# Escherichia coli wecB UDP-N-acetylglucosamine 2-epimerase

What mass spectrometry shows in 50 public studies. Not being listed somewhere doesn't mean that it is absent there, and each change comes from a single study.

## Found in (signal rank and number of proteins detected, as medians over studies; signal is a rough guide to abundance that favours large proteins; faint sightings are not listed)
* cultured cells (Escherichia coli with Escherichia virus T7)	#850 of 2700 (1 study)
* cultured cells	#930 of 1900 (44 studies, middle half 710 to 1200)
* cultured cells (Escherichia coli with Piromyces finnis)	#1000 of 1600 (1 study)
* cultured cells (Escherichia coli with Escherichia phage hildybeyeler)	#1400 of 2400 (1 study)
* biofilm	#1600 of 2400 (1 study)

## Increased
* periplasmic hGH production (Hbp signal peptide) vs empty vector [Escherichia coli W3110 Δrha cells carrying a rhamnose-inducible expression vector, grown in LB]: quantified only in Hbp-hGH (n=3)
* 90 min outgrowth vs stationary phase (0 min) [Escherichia coli K-12 cells growing in LB]: 6.6x (n=2)
* nitroxoline-resistant mutant M10 vs wild type [Escherichia coli ATCC 25922 grown to early stationary phase in Mueller-Hinton broth]: 1.9x (n=4)
* 5x rnpA49 amplification vs rnpA49 parent, both at 30 C [Escherichia coli K-12 MG1655 cultures]: 1.4x (n=2)
* 5x rnpA49 amplification vs rnpA49 parent, both at 40 C [Escherichia coli K-12 MG1655 cultures]: 1.4x (n=2)
* glucose plus casamino acids vs glucose only, strain LY177 [Escherichia coli cells grown in M9 minimal medium]: 1.5x (n=3)

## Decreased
* Resc4 expression vs natural metC expression [soluble fraction of E. coli delta metC cells grown in minimal medium to stationary phase]: 1.8x (n=3)